## Sus scrofa PSMA1 (Proteasome subunit alpha type)

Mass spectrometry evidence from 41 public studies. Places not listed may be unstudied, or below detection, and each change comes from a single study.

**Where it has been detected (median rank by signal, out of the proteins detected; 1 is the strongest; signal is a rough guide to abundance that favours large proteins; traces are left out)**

* fermented sausage (Sus scrofa with Lactococcus lactis) | no. 160 of 1900 (1 study)
* IPEC-J2 cells | no. 190 of 2000 (1 study)
* lung | no. 300 of 4600 (1 study)
* pancreatic ductal organoids | no. 420 of 8300 (1 study)
* IPEC-J2 cells (Sus scrofa with Salmonella enterica) | no. 220 of 2100 (1 study)
* left ventricle | no. 350 of 5000 (1 study)
* left atrium | no. 360 of 5200 (1 study)
* right ventricle | no. 380 of 5000 (1 study)
* pituitary gland | no. 430 of 6400 (1 study)
* right atrium | no. 390 of 5200 (1 study)
* longissimus dorsi muscle | no. 390 of 5100 (1 study)
* peripheral blood mononuclear cells | no. 300 of 2800 (1 study)
* airway leukocytes | no. 290 of 2400 (1 study)
* lung | no. 440 of 4200 (2 studies, 370 to 500)
* endometrium | no. 520 of 5100 (1 study)
* cerebral cortex | no. 500 of 4600 (1 study)
* sperm | no. 300 of 1500 (2 studies, 270 to 340)
* liver | no. 510 of 3700 (2 studies, 370 to 650)
* lung lower lobe | no. 520 of 3200 (1 study)
* sperm | no. 380 of 1700 (1 study)
* kidney | no. 550 of 3300 (1 study)
* pancreas | no. 780 of 6500 (2 studies, 750 to 810)
* skeletal muscle | no. 530 of 3000 (1 study)
* lung upper lobe | no. 520 of 2900 (1 study)
* caudate nucleus | no. 700 of 5100 (1 study)
* heart | no. 480 of 2400 (1 study)
* oocytes | no. 440 of 1700 (1 study)
* heart left ventricle | no. 580 of 2400 (2 studies, 530 to 620)
* blood serum | no. 220 of 320 (1 study)
* jejunum (Sus scrofa domesticus with Porcine epidemic diarrhea virus) | no. 480 of 1300 (1 study)
* jejunum | no. 510 of 1300 (1 study)
* stomach pylorus | no. 830 of 3000 (1 study)
* bladder urothelium | no. 340 of 490 (1 study)
* distal colon | no. 980 of 3200 (1 study)
* anterior pituitary cells | no. 1400 of 6400 (1 study)
* duodenum | no. 1100 of 3500 (1 study)
* heart | no. 710 of 1400 (1 study)
* small intestine submucosa | no. 710 of 1300 (1 study)
* granulosa cells | no. 1200 of 3700 (2 studies, 1200 to 1300)
* jejunum | no. 1300 of 3500 (1 study)
* ileum | no. 1300 of 3300 (1 study)
* glomerulus | no. 880 of 1400 (1 study)
* breast | no. 1200 of 2200 (1 study)
* cecum | no. 1600 of 3500 (1 study)
* stomach fundus | no. 1400 of 2400 (1 study)
* artery | no. 1300 of 2100 (1 study)
* proximal colon | no. 2000 of 3500 (1 study)

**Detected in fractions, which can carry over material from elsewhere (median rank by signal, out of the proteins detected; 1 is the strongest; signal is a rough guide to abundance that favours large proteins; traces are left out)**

* liver, microsomes | no. 210 of 1800 (1 study)
* kidney, cytosol | no. 240 of 1600 (1 study)
* liver, cytosol | no. 220 of 1300 (1 study)
* liver, microsomes | no. 270 of 1600 (1 study)
* blood plasma, depleted of abundant proteins | no. 280 of 1100 (1 study)
* seminal plasma, extracellular vesicles | no. 520 of 1800 (1 study)

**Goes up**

* 6 months vs 0 months old, large-body Lijiang pigs — longissimus dorsi muscle of large-body Lijiang pigs — 1.6-fold (n=3)
* 6 months vs 0 months old, small-body Lijiang pigs — longissimus dorsi muscle of small-body Lijiang pigs — 1.8-fold (n=3)